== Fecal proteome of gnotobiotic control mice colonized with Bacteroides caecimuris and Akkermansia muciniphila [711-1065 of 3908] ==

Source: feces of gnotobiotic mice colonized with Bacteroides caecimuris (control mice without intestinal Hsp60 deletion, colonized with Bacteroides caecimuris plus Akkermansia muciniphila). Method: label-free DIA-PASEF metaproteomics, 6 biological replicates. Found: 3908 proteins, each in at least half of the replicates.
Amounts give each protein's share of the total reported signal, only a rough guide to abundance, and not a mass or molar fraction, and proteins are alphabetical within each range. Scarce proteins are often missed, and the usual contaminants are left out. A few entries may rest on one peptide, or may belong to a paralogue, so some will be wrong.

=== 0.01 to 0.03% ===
symbol,protein_name,organism
A4V03_00245,Acetyl xylan esterase,Bacteroides caecimuris
A4V03_00265,Esterase,Bacteroides caecimuris
A4V03_00460,RagB/SusD family nutrient uptake outer membrane protein,Bacteroides caecimuris
A4V03_00470,RagB/SusD family nutrient uptake outer membrane protein,Bacteroides caecimuris
A4V03_00475,Carbohydrate-binding protein,Bacteroides caecimuris
A4V03_00725,OmpH family outer membrane protein,Bacteroides caecimuris
A4V03_00735,Outer membrane protein assembly factor BamA,Bacteroides caecimuris
A4V03_00810,Transcriptional regulator,Bacteroides caecimuris
A4V03_00830,argininosuccinate synthase,Bacteroides caecimuris
A4V03_00865,Rhamnulose-1-phosphate aldolase,Bacteroides caecimuris
A4V03_00900,Glycoside hydrolase family 92 protein,Bacteroides caecimuris
A4V03_00940,Phospholipase,Bacteroides caecimuris
A4V03_00950,RagB/SusD family nutrient uptake outer membrane protein,Bacteroides caecimuris
A4V03_01040,AhpC/TSA family protein,Bacteroides caecimuris
A4V03_01285,Type IX secretion system protein PorV domain-containing protein,Bacteroides caecimuris
A4V03_01290,DUF4369 domain-containing protein,Bacteroides caecimuris
A4V03_01305,Thioredoxin domain-containing protein,Bacteroides caecimuris
A4V03_01350,Adenylosuccinate lyase,Bacteroides caecimuris
A4V03_01420,Metallophosphatase,Bacteroides caecimuris
A4V03_01500,Hemolysin secretion protein D,Bacteroides caecimuris
A4V03_01520,ATPase,Bacteroides caecimuris
A4V03_01630,chorismate mutase,Bacteroides caecimuris
A4V03_01660,Acyl-CoA thioester hydrolase,Bacteroides caecimuris
A4V03_02100,Alanine racemase,Bacteroides caecimuris
A4V03_02130,PTS sugar transporter subunit IIC,Bacteroides caecimuris
A4V03_02160,DUF5123 domain-containing protein,Bacteroides caecimuris
A4V03_02170,SusC/RagA family TonB-linked outer membrane protein,Bacteroides caecimuris
A4V03_02200,FprA family A-type flavoprotein,Bacteroides caecimuris
A4V03_02320,RagB/SusD family nutrient uptake outer membrane protein,Bacteroides caecimuris
A4V03_02500,Enoyl-[acyl-carrier-protein] reductase [NADH],Bacteroides caecimuris
A4V03_02570,Phosphoribosylformylglycinamidine cyclo-ligase,Bacteroides caecimuris
A4V03_02655,Aminoglycoside phosphotransferase,Bacteroides caecimuris
A4V03_02725,Peptidase M3,Bacteroides caecimuris
A4V03_02805,RagB/SusD family nutrient uptake outer membrane protein,Bacteroides caecimuris
A4V03_02840,4-alpha-glucanotransferase,Bacteroides caecimuris
A4V03_02990,Thioredoxin reductase,Bacteroides caecimuris
A4V03_03050,Glutamine synthetase type III,Bacteroides caecimuris
A4V03_03150,Outer membrane protein transport protein (OMPP1/FadL/TodX),Bacteroides caecimuris
A4V03_03155,Uncharacterized protein,Bacteroides caecimuris
A4V03_03210,Lysosomal dipeptide transporter MFSD1,Bacteroides caecimuris
A4V03_03290,DUF4627 domain-containing protein,Bacteroides caecimuris
A4V03_03300,Transglutaminase,Bacteroides caecimuris
A4V03_03415,DUF4303 domain-containing protein,Bacteroides caecimuris
A4V03_03435,VWFA domain-containing protein,Bacteroides caecimuris
A4V03_03955,Acyl dehydratase,Bacteroides caecimuris
A4V03_04130,site-specific DNA-methyltransferase (adenine-specific),Bacteroides caecimuris
A4V03_04140,SIR2 family protein,Bacteroides caecimuris
A4V03_04235,Nodulation efficiency protein D (NfeD),Bacteroides caecimuris
A4V03_04370,HIT family protein,Bacteroides caecimuris
A4V03_04755,tryptophan synthase,Bacteroides caecimuris
A4V03_04770,Beta-galactosidase,Bacteroides caecimuris
A4V03_04820,Uncharacterized protein,Bacteroides caecimuris
A4V03_05160,ATPase AAA-type core domain-containing protein,Bacteroides caecimuris
A4V03_05585,Cof-type HAD-IIB family hydrolase,Bacteroides caecimuris
A4V03_05695,Esterase family protein,Bacteroides caecimuris
A4V03_05815,Dabb family protein,Bacteroides caecimuris
A4V03_06275,Dihydroorotase,Bacteroides caecimuris
A4V03_06320,Uncharacterized protein,Bacteroides caecimuris
A4V03_06480,Ferredoxin,Bacteroides caecimuris
A4V03_06515,Glycosyl hydrolase,Bacteroides caecimuris
A4V03_06550,"Arabinan endo-1,5-alpha-L-arabinosidase",Bacteroides caecimuris
A4V03_06585,Glycoside hydrolase,Bacteroides caecimuris
A4V03_06595,MFS transporter,Bacteroides caecimuris
A4V03_06780,SusC/RagA family TonB-linked outer membrane protein,Bacteroides caecimuris
A4V03_06840,DUF5018 domain-containing protein,Bacteroides caecimuris
A4V03_06850,SusC/RagA family protein,Bacteroides caecimuris
A4V03_07005,Long-chain fatty acid--CoA ligase,Bacteroides caecimuris
A4V03_07025,"6-phosphogluconate dehydrogenase, decarboxylating",Bacteroides caecimuris
A4V03_07080,Cytochrome ubiquinol oxidase subunit I,Bacteroides caecimuris
A4V03_07090,Glycerate dehydrogenase,Bacteroides caecimuris
A4V03_07305,DUF3298 domain-containing protein,Bacteroides caecimuris
A4V03_07395,Aminotransferase,Bacteroides caecimuris
A4V03_07645,KAP NTPase domain-containing protein,Bacteroides caecimuris
A4V03_08365,DNA-binding protein,Bacteroides caecimuris
A4V03_08485,Uncharacterized protein,Bacteroides caecimuris
A4V03_08555,Agmatine deiminase,Bacteroides caecimuris
A4V03_08855,DNA mismatch repair protein MutT,Bacteroides caecimuris
A4V03_08895,Alpha-amylase,Bacteroides caecimuris
A4V03_08900,"1,4-alpha-glucan branching enzyme",Bacteroides caecimuris
A4V03_09125,Flavin reductase,Bacteroides caecimuris
A4V03_09345,Carboxynorspermidine/carboxyspermidine decarboxylase,Bacteroides caecimuris
A4V03_09480,Superoxide dismutase,Bacteroides caecimuris
A4V03_09850,DUF4906 domain-containing protein,Bacteroides caecimuris
A4V03_09875,DUF3575 domain-containing protein,Bacteroides caecimuris
A4V03_09920,Rpn family recombination-promoting nuclease/putative transposase,Bacteroides caecimuris
A4V03_09990,Aminotransferase,Bacteroides caecimuris
A4V03_10000,Capsule biosynthesis protein,Bacteroides caecimuris
A4V03_10035,PspC family transcriptional regulator,Bacteroides caecimuris
A4V03_10080,RNA polymerase Rpb6,Bacteroides caecimuris
A4V03_10265,5-aminoimidazole-4-carboxamide ribonucleotide transformylase,Bacteroides caecimuris
A4V03_10290,Bifunctional 4-hydroxy-2-oxoglutarate aldolase/2-dehydro-3-deoxy-phosphogluconate aldolase,Bacteroides caecimuris
A4V03_10420,Rpn family recombination-promoting nuclease/putative transposase,Bacteroides caecimuris
A4V03_10440,Inner membrane protein,Bacteroides caecimuris
A4V03_10520,Glycosyl transferase,Bacteroides caecimuris
A4V03_10530,ATPase V,Bacteroides caecimuris
A4V03_10550,DUF2764 domain-containing protein,Bacteroides caecimuris
A4V03_10555,V-type ATP synthase subunit E,Bacteroides caecimuris
A4V03_10795,Clostripain,Bacteroides caecimuris
A4V03_10855,Riboflavin synthase,Bacteroides caecimuris
A4V03_10905,RidA family protein,Bacteroides caecimuris
A4V03_11005,DNA repair protein RecN,Bacteroides caecimuris
A4V03_11190,Uncharacterized protein,Bacteroides caecimuris
A4V03_11235,Prokaryotic RING finger family 4,Bacteroides caecimuris
A4V03_11480,Single-stranded DNA-binding protein,Bacteroides caecimuris
A4V03_11740,DUF4468 domain-containing protein,Bacteroides caecimuris
A4V03_12225,Sialate O-acetylesterase,Bacteroides caecimuris
A4V03_12390,F420-dependent NADP oxidoreductase,Bacteroides caecimuris
A4V03_12430,Phage tail protein,Bacteroides caecimuris
A4V03_12435,Biotin carboxyl carrier protein of acetyl-CoA carboxylase,Bacteroides caecimuris
A4V03_12555,UvrABC system protein A,Bacteroides caecimuris
A4V03_12600,histidine kinase,Bacteroides caecimuris
A4V03_12745,Uncharacterized protein,Bacteroides caecimuris
A4V03_12820,alpha-L-fucosidase,Bacteroides caecimuris
A4V03_12845,AraC family transcriptional regulator,Bacteroides caecimuris
A4V03_12875,3-isopropylmalate dehydrogenase,Bacteroides caecimuris
A4V03_12960,7-alpha-hydroxysteroid dehydrogenase,Bacteroides caecimuris
A4V03_13005,Glucose-1-phosphate thymidylyltransferase,Bacteroides caecimuris
A4V03_13010,"dTDP-glucose 4,6-dehydratase",Bacteroides caecimuris
A4V03_13035,Phosphohydrolase,Bacteroides caecimuris
A4V03_13055,YicC family protein,Bacteroides caecimuris
A4V03_13145,Uncharacterized protein,Bacteroides caecimuris
A4V03_13165,Uncharacterized protein,Bacteroides caecimuris
A4V03_13230,prolyl oligopeptidase,Bacteroides caecimuris
A4V03_13325,CusA/CzcA family heavy metal efflux RND transporter,Bacteroides caecimuris
A4V03_13375,Transcriptional regulator,Bacteroides caecimuris
A4V03_13470,NADH:flavin oxidoreductase,Bacteroides caecimuris
A4V03_13545,Peptidase M20,Bacteroides caecimuris
A4V03_13830,Vitamin B12-dependent ribonucleotide reductase,Bacteroides caecimuris
A4V03_14060,Magnesium chelatase,Bacteroides caecimuris
A4V03_14270,DUF4954 domain-containing protein,Bacteroides caecimuris
A4V03_14545,Choloylglycine hydrolase,Bacteroides caecimuris
A4V03_14580,Mechanosensitive ion channel protein MscS,Bacteroides caecimuris
A4V03_14670,Aminotransferase,Bacteroides caecimuris
A4V03_15480,Pyridine nucleotide-disulfide oxidoreductase,Bacteroides caecimuris
A4V03_15495,Uncharacterized protein,Bacteroides caecimuris
A4V03_15545,Efflux transporter periplasmic adaptor subunit,Bacteroides caecimuris
A4V03_15555,DUF3575 domain-containing protein,Bacteroides caecimuris
A4V03_15700,Haloacid dehalogenase,Bacteroides caecimuris
A4V03_15720,Glutamine cyclotransferase,Bacteroides caecimuris
A4V03_16005,Alpha-galactosidase,Bacteroides caecimuris
A4V03_16125,Efflux transporter periplasmic adaptor subunit,Bacteroides caecimuris
A4V03_16680,mannose-1-phosphate guanylyltransferase,Bacteroides caecimuris
A4V03_16690,DNA-binding protein,Bacteroides caecimuris
A4V03_16910,"1,4-alpha-D-glucan maltohydrolase",Bacteroides caecimuris
A4V03_16915,Nucleoside hydrolase,Bacteroides caecimuris
A4V03_16935,Outer membrane lipoprotein BamD-like domain-containing protein,Bacteroides caecimuris
A4V03_17570,SusC/RagA family protein,Bacteroides caecimuris
A4V03_17755,N-acetyltransferase,Bacteroides caecimuris
A4V03_17790,DUF3823 domain-containing protein,Bacteroides caecimuris
A4V03_17800,SusC/RagA family TonB-linked outer membrane protein,Bacteroides caecimuris
A4V03_18275,Polymer-forming cytoskeletal protein,Bacteroides caecimuris
A4V03_18325,Dihydrolipoyl dehydrogenase,Bacteroides caecimuris
A4V03_18350,Transcriptional regulator,Bacteroides caecimuris
A4V03_18545,DUF2723 domain-containing protein,Bacteroides caecimuris
A4V03_18760,RagB/SusD family nutrient uptake outer membrane protein,Bacteroides caecimuris
A4V03_19045,Multidrug transporter,Bacteroides caecimuris
A4V03_19050,Multidrug transporter AcrB,Bacteroides caecimuris
A4V03_19055,Efflux transporter periplasmic adaptor subunit,Bacteroides caecimuris
A4V03_19145,DUF4988 domain-containing protein,Bacteroides caecimuris
A4V03_19265,Glycosyl transferase family 1,Bacteroides caecimuris
A4V03_19305,AAA family ATPase,Bacteroides caecimuris
A4V03_19350,Sel1 repeat family protein,Bacteroides caecimuris
A4V03_19440,Alpha-galactosidase,Bacteroides caecimuris
A4V03_19570,GatB/YqeY domain-containing protein,Bacteroides caecimuris
A4V03_19720,Glutaminase,Bacteroides caecimuris
A4V03_20010,Long-chain fatty acid--CoA ligase,Bacteroides caecimuris
A4V03_20055,Endonuclease,Bacteroides caecimuris
A4V03_20070,TonB-dependent receptor,Bacteroides caecimuris
A4V03_20425,DUF4295 domain-containing protein,Bacteroides caecimuris
Aars1,"Alanine--tRNA ligase, cytoplasmic",Mus musculus
Abcb4/Abcb1a,Phosphatidylcholine translocator ABCB4,Mus musculus
Acadm,"Medium-chain specific acyl-CoA dehydrogenase, mitochondrial",Mus musculus
adk,Adenylate kinase,Bacteroides caecimuris
Ahcy,Adenosylhomocysteinase,Mus musculus
alaS,Alanine--tRNA ligase,Bacteroides caecimuris
Ambp,Protein AMBP,Mus musculus
Amuc_0030,Aminoglycoside phosphotransferase domain-containing protein,Akkermansia muciniphila
Amuc_0031,Nucleotidyl transferase domain-containing protein,Akkermansia muciniphila
Amuc_0096,"Transcriptional regulator, TraR/DksA family",Akkermansia muciniphila
Amuc_0126,Uncharacterized protein,Akkermansia muciniphila
Amuc_0201,Carboxyl transferase,Akkermansia muciniphila
Amuc_0206,Succinate CoA transferase,Akkermansia muciniphila
Amuc_0242,Pseudouridine synthase,Akkermansia muciniphila
Amuc_0356,Lipoprotein,Akkermansia muciniphila
Amuc_0360,Lipoprotein,Akkermansia muciniphila
Amuc_0394,Prepilin-type N-terminal cleavage/methylation domain-containing protein,Akkermansia muciniphila
Amuc_0544,Tetratricopeptide TPR_2 repeat protein,Akkermansia muciniphila
Amuc_0590,ROK family protein,Akkermansia muciniphila
Amuc_0721,Fructose-bisphosphate aldolase,Akkermansia muciniphila
Amuc_0759,Glycosyl transferase group 1,Akkermansia muciniphila
Amuc_0867,Peptidase M42 family protein,Akkermansia muciniphila
Amuc_0946,DJ-1 family protein,Akkermansia muciniphila
Amuc_0970,SSS sodium solute transporter superfamily,Akkermansia muciniphila
Amuc_1101,Cell division protein FtsA,Akkermansia muciniphila
Amuc_1114,Outer membrane autotransporter barrel domain protein,Akkermansia muciniphila
Amuc_1229,Uncharacterized protein,Akkermansia muciniphila
Amuc_1409,Uncharacterized protein,Akkermansia muciniphila
Amuc_1537,Outer membrane autotransporter barrel domain protein,Akkermansia muciniphila
Amuc_1589,Aminotransferase,Akkermansia muciniphila
Amuc_1705,Endoribonuclease L-PSP,Akkermansia muciniphila
Amuc_1743,Uncharacterized protein,Akkermansia muciniphila
Amuc_1863,Single-stranded DNA-binding protein,Akkermansia muciniphila
Amuc_1911,Iron-containing alcohol dehydrogenase,Akkermansia muciniphila
Amuc_1974,"Pyruvate, phosphate dikinase",Akkermansia muciniphila
Amuc_2014,Cysteine synthase,Akkermansia muciniphila
Amuc_2136,Beta-hexosaminidase Amuc_2136,Akkermansia muciniphila
Anxa7,Annexin A7,Mus musculus
Aoc1,Diamine oxidase [copper-containing],Mus musculus
argS,Arginine--tRNA ligase,Bacteroides caecimuris
aroQ,3-dehydroquinate dehydratase,Bacteroides caecimuris
Atp1a1,Sodium/potassium-transporting ATPase subunit alpha-1,Mus musculus
Atp5f1a,"ATP synthase F(1) complex subunit alpha, mitochondrial",Mus musculus
atpA,V-type ATP synthase alpha chain,Bacteroides caecimuris
atpD,ATP synthase subunit beta,Bacteroides caecimuris
atpE,ATP synthase subunit c,Bacteroides caecimuris
bioB,Multifunctional fusion protein,Bacteroides caecimuris
Bsg,Basigin,Mus musculus
Ca2,Carbonic anhydrase 2,Mus musculus
Calr,Calreticulin,Mus musculus
Cd36,Platelet glycoprotein 4,Mus musculus
Cel,Bile salt-activated lipase,Mus musculus
Ces2e,Pyrethroid hydrolase Ces2e,Mus musculus
Cldn4,Claudin-4,Mus musculus
clpP,ATP-dependent Clp protease proteolytic subunit,Bacteroides caecimuris
Cox4i1,"Cytochrome c oxidase subunit 4 isoform 1, mitochondrial",Mus musculus
cysS,Cysteine--tRNA ligase,Bacteroides caecimuris
dapA,4-hydroxy-tetrahydrodipicolinate synthase,Bacteroides caecimuris
dapA,4-hydroxy-tetrahydrodipicolinate synthase,Akkermansia muciniphila
Dld,"Dihydrolipoyl dehydrogenase, mitochondrial",Mus musculus
Eef2,Elongation factor 2,Mus musculus
eno,Enolase,Bacteroides caecimuris
fabH,Beta-ketoacyl-[acyl-carrier-protein] synthase III,Bacteroides caecimuris
Fbxl17,F-box/LRR-repeat protein 17,Mus musculus
folD,Bifunctional protein FolD,Bacteroides caecimuris
fucI,L-fucose isomerase,Akkermansia muciniphila
Gmds,"GDP-mannose 4,6 dehydratase",Mus musculus
Gnb1/Gnb2,Guanine nucleotide-binding protein G(I)/G(S)/G(T) subunit beta-1,Mus musculus
Gns,N-acetylglucosamine-6-sulfatase,Mus musculus
groES,Co-chaperonin GroES,Akkermansia muciniphila
grpE,Protein GrpE,Bacteroides caecimuris
Gstm1/Gstm2/Gstm5,Glutathione S-transferase Mu 1,Mus musculus
gyrB,DNA gyrase subunit B,Bacteroides caecimuris
H2-Ab1,"H-2 class II histocompatibility antigen, A beta chain",Mus musculus
H2bc21,Histone H2B type 2-E,Mus musculus
Hbb-b1,Hemoglobin subunit beta-1,Mus musculus
hisB,Histidine biosynthesis bifunctional protein HisB,Bacteroides caecimuris
hisG,ATP phosphoribosyltransferase,Bacteroides caecimuris
hisI,Histidine biosynthesis bifunctional protein HisIE,Bacteroides caecimuris
hisS,Histidine--tRNA ligase,Bacteroides caecimuris
Hp,Haptoglobin,Mus musculus
Ighv1-62-3/Ighv1-72,Ig heavy chain V region 186-1,Mus musculus
Ighv1-84,Immunoglobulin heavy variable 1-84,Mus musculus
ileS,Isoleucine--tRNA ligase,Bacteroides caecimuris
ilvD,Dihydroxy-acid dehydratase,Bacteroides caecimuris
ilvE,Branched-chain-amino-acid aminotransferase,Akkermansia muciniphila
ilvN,Acetolactate synthase small subunit,Bacteroides caecimuris
Iqgap2,Ras GTPase-activating-like protein IQGAP2,Mus musculus
ispE,4-diphosphocytidyl-2-C-methyl-D-erythritol kinase,Bacteroides caecimuris
kbl,2-amino-3-ketobutyrate coenzyme A ligase,Akkermansia muciniphila
Krt8,"Keratin, type II cytoskeletal 8",Mus musculus
Lamp1,Lysosome-associated membrane glycoprotein 1,Mus musculus
Lcn3,Vomeronasal secretory protein 1,Mus musculus
leuA,2-isopropylmalate synthase,Bacteroides caecimuris
leuC,3-isopropylmalate dehydratase large subunit,Bacteroides caecimuris
Lrrc17,Leucine-rich repeat-containing protein 17,Mus musculus
lysA,Diaminopimelate decarboxylase,Bacteroides caecimuris
Lyz1,Lysozyme C-1,Mus musculus
Mdh1,"Malate dehydrogenase, cytoplasmic",Mus musculus
mraY,Phospho-N-acetylmuramoyl-pentapeptide-transferase,Bacteroides caecimuris
mscL,Large-conductance mechanosensitive channel,Bacteroides caecimuris
Mug1,Murinoglobulin-1,Mus musculus
murD,UDP-N-acetylmuramoylalanine--D-glutamate ligase,Bacteroides caecimuris
nadC,Probable nicotinate-nucleotide pyrophosphorylase [carboxylating],Bacteroides caecimuris
nagB,Glucosamine-6-phosphate deaminase,Bacteroides caecimuris
Nme1/Nme2,Nucleoside diphosphate kinase A,Mus musculus
Npc2,NPC intracellular cholesterol transporter 2,Mus musculus
Npm1,Nucleophosmin,Mus musculus
nqrC,Na(+)-translocating NADH-quinone reductase subunit C,Bacteroides caecimuris
Nrap,Nebulin-related-anchoring protein,Mus musculus
nuoC,NADH-quinone oxidoreductase subunit C,Akkermansia muciniphila
nusA,Transcription termination/antitermination protein NusA,Akkermansia muciniphila
nusA,Transcription termination/antitermination protein NusA,Bacteroides caecimuris
Ofd1,Centriole and centriolar satellite protein OFD1,Mus musculus
P01810,Ig heavy chain V region J539,Mus musculus
P01819,Ig heavy chain V region MOPC 141,Mus musculus
P04940,Ig kappa chain V-VI region NQ2-17.4.1,Mus musculus
P04945,Ig kappa chain V-VI region NQ2-6.1,Mus musculus
P18525,Ig heavy chain V region 5-84,Mus musculus
Pde10a,"cAMP and cAMP-inhibited cGMP 3',5'-cyclic phosphodiesterase 10A",Mus musculus
pfkA,ATP-dependent 6-phosphofructokinase,Bacteroides caecimuris
pgk,Phosphoglycerate kinase,Akkermansia muciniphila
Pkm/Pklr,Pyruvate kinase PKM,Mus musculus
Pkn3,Serine/threonine-protein kinase N3,Mus musculus
proA,Gamma-glutamyl phosphate reductase,Bacteroides caecimuris
proS,Proline--tRNA ligase,Bacteroides caecimuris
psd,Phosphatidylserine decarboxylase proenzyme,Bacteroides caecimuris
purD,Phosphoribosylamine--glycine ligase,Bacteroides caecimuris
purH,Bifunctional purine biosynthesis protein PurH,Akkermansia muciniphila
purT,Formate-dependent phosphoribosylglycinamide formyltransferase,Bacteroides caecimuris
purU,Formyltetrahydrofolate deformylase,Bacteroides caecimuris
pyrD,Dihydroorotate dehydrogenase,Bacteroides caecimuris
pyrH,Uridylate kinase,Bacteroides caecimuris
pyrK,"Dihydroorotate dehydrogenase B (NAD(+)), electron transfer subunit",Bacteroides caecimuris
Pzp,Pregnancy zone protein,Mus musculus
Rab15,Ras-related protein Rab-15,Mus musculus
recA,Protein RecA,Bacteroides caecimuris
Rhoc/Rhoa,Rho-related GTP-binding protein RhoC,Mus musculus
ribBA,Riboflavin biosynthesis protein RibBA,Bacteroides caecimuris
ribH,"6,7-dimethyl-8-ribityllumazine synthase",Bacteroides caecimuris
rnfB,Ion-translocating oxidoreductase complex subunit B,Bacteroides caecimuris
rny,Ribonuclease Y,Bacteroides caecimuris
rplA,Large ribosomal subunit protein uL1,Akkermansia muciniphila
rplB,Large ribosomal subunit protein uL2,Akkermansia muciniphila
rplC,Large ribosomal subunit protein uL3,Akkermansia muciniphila
rplD,Large ribosomal subunit protein uL4,Akkermansia muciniphila
rplJ,Large ribosomal subunit protein uL10,Akkermansia muciniphila
rplL,Large ribosomal subunit protein bL12,Akkermansia muciniphila
rplM,Large ribosomal subunit protein uL13,Akkermansia muciniphila
rplT,Large ribosomal subunit protein bL20,Bacteroides caecimuris
rplT,Large ribosomal subunit protein bL20,Akkermansia muciniphila
rpmA,Large ribosomal subunit protein bL27,Akkermansia muciniphila
rpmA,Large ribosomal subunit protein bL27,Bacteroides caecimuris
rpsB,Small ribosomal subunit protein uS2,Akkermansia muciniphila
rpsD,Small ribosomal subunit protein uS4,Akkermansia muciniphila
rpsE,Small ribosomal subunit protein uS5,Akkermansia muciniphila
rpsF,Small ribosomal subunit protein bS6,Bacteroides caecimuris
rpsG,Small ribosomal subunit protein uS7,Akkermansia muciniphila
rpsI,Small ribosomal subunit protein uS9,Akkermansia muciniphila
rpsJ,Small ribosomal subunit protein uS10,Akkermansia muciniphila
rpsM,Small ribosomal subunit protein uS13,Akkermansia muciniphila
rpsQ,Small ribosomal subunit protein uS17,Akkermansia muciniphila
rpsT,Small ribosomal subunit protein bS20,Akkermansia muciniphila
rpsU,Small ribosomal subunit protein bS21,Bacteroides caecimuris
rsxC,Ion-translocating oxidoreductase complex subunit C,Bacteroides caecimuris
secA,Protein translocase subunit SecA,Bacteroides caecimuris
secY,Protein translocase subunit SecY,Bacteroides caecimuris
Serpina1b,Alpha-1-antitrypsin 1-2,Mus musculus
serS,Serine--tRNA ligase,Bacteroides caecimuris
Sfn/Ywhag/Ywhae/…,14-3-3 protein sigma,Mus musculus
Slc34a2,Sodium-dependent phosphate transport protein 2B,Mus musculus
Slc5a1,Sodium/glucose cotransporter 1,Mus musculus
Slc6a19,Sodium-dependent neutral amino acid transporter B(0)AT1,Mus musculus
speA,Biosynthetic arginine decarboxylase,Bacteroides caecimuris
sucC,Succinate--CoA ligase [ADP-forming] subunit beta,Akkermansia muciniphila
sucD,Succinate--CoA ligase [ADP-forming] subunit alpha,Akkermansia muciniphila
Sypl1,Synaptophysin-like protein 1,Mus musculus
Tf,Serotransferrin,Mus musculus
Tm4sf20,Transmembrane 4 L6 family member 20,Mus musculus
Tmprss13,Transmembrane protease serine 13,Mus musculus
Tpi1,Triosephosphate isomerase,Mus musculus
Ttc28,Tetratricopeptide repeat protein 28,Mus musculus
tyrS,Tyrosine--tRNA ligase,Bacteroides caecimuris
xylE,D-xylose transporter XylE,Bacteroides caecimuris
yajC,Sec translocon accessory complex subunit YajC,Bacteroides caecimuris
Ywhae,14-3-3 protein epsilon,Mus musculus